Sus scrofa ILF2 (Interleukin enhancer-binding factor 2)

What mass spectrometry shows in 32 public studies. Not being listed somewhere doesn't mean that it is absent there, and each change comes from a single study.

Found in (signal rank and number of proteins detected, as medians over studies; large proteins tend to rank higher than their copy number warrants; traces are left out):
* IPEC-J2 cells (Sus scrofa with Salmonella enterica) | rank 170 of 2100 (1 study)
* pancreatic ductal organoids | rank 370 of 8300 (1 study)
* peripheral blood mononuclear cells | rank 240 of 2800 (1 study)
* bladder urothelium | rank 99 of 490 (1 study)
* small intestine submucosa | rank 190 of 1300 (1 study)
* lung | rank 340 of 4200 (2 studies, 280 to 400)
* IPEC-J2 cells | rank 250 of 2000 (1 study)
* ileum | rank 340 of 3300 (1 study)
* anterior pituitary cells | rank 500 of 6400 (1 study)
* airway leukocytes | rank 310 of 2400 (1 study)
* artery | rank 340 of 2100 (1 study)
* jejunum | rank 450 of 3500 (1 study)
* granulosa cells | rank 470 of 3700 (2 studies, 210 to 730)
* endometrium | rank 570 of 5100 (1 study)
* glomerulus | rank 310 of 1400 (1 study)
* lung lower lobe | rank 490 of 3200 (1 study)
* lung upper lobe | rank 490 of 2900 (1 study)
* longissimus dorsi muscle | rank 640 of 5100 (1 study)
* lung | rank 640 of 4600 (1 study)
* pancreas | rank 770 of 6500 (2 studies, 740 to 800)
* vocal fold | rank 410 of 1600 (1 study)
* breast | rank 510 of 2200 (1 study)
* kidney | rank 640 of 3300 (1 study)
* distal colon | rank 640 of 3200 (1 study)
* stomach pylorus | rank 660 of 3000 (1 study)
* heart | rank 440 of 1400 (1 study)
* cecum | rank 720 of 3500 (1 study)
* jejunum (Sus scrofa domesticus with Porcine epidemic diarrhea virus) | rank 500 of 1300 (1 study)
* proximal colon | rank 880 of 3500 (1 study)
* jejunum | rank 540 of 1300 (1 study)
* liver | rank 940 of 3700 (2 studies, 680 to 1200)
* cerebral cortex | rank 1100 of 4600 (1 study)
* stomach fundus | rank 790 of 2400 (1 study)
* heart left ventricle | rank 990 of 3500 (1 study)
* left atrium | rank 1200 of 5200 (1 study)
* right atrium | rank 1200 of 5200 (1 study)
* caudate nucleus | rank 1300 of 5100 (1 study)
* pituitary gland | rank 1500 of 6400 (1 study)
* duodenum | rank 1200 of 3500 (1 study)
* right ventricle | rank 1500 of 5000 (1 study)
* oocytes | rank 1000 of 1700 (1 study)
* heart | rank 1300 of 2400 (1 study)
* left ventricle | rank 2100 of 5000 (1 study)

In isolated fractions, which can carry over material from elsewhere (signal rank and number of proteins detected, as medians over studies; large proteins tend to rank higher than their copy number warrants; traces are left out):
* artery, decellularized extracellular matrix | rank 190 of 2400 (1 study)

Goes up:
* blood plasma of female Yorkshire pigs depleted of abundant proteins, 36 h into the experiment | abdominal sepsis with early APRV vs sham laparotomy | 2.8-fold (n=4)
* skeletal muscle (tibialis cranialis) of 3.5-month-old pigs | Duchenne muscular dystrophy model (DMD exon 52 deletion) vs wild type | 1.8-fold (n=3)

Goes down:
* longissimus dorsi muscle of large-body Lijiang pigs | 6 months vs 0 months old, large-body Lijiang pigs | 4.5-fold (n=3)
* longissimus dorsi muscle of small-body Lijiang pigs | 6 months vs 0 months old, small-body Lijiang pigs | 2.6-fold (n=3)